Toxoplasma gondii TGGT1_297470 (putative myosin light chain 2)

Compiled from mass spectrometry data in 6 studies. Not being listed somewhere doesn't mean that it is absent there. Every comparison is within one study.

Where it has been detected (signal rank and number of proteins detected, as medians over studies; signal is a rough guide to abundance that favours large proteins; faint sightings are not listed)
- cultured cells — no. 400 of 2600 (1 study)
- tachyzoites — no. 520 of 4400 (3 studies, 300 to 650)

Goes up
- Toxoplasma gondii GT1 tachyzoites purified from infected human foreskin fibroblast cultures; iron depletion (deferoxamine) vs control: 1.6-fold (n=3)
- Toxoplasma gondii tachyzoites (RH dKU80 background) complemented with TgPRO, grown in human fibroblasts and isolated; 1% oxygen vs 21% oxygen, in parasites with wild-type TgPRO: 1.3-fold (n=3)
- Toxoplasma gondii tachyzoites (RH dKU80 background) complemented with TgPRO, grown in human fibroblasts and isolated; 1% oxygen vs 21% oxygen, in parasites with RNA-binding-deficient TgPRO mutant: 1.4-fold (n=3)

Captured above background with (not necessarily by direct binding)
- anti-HA immunoprecipitations from Toxoplasma gondii tachyzoites; SDHB-HA pull-down vs QCR2-HA pull-down: 2.7-fold (n=4)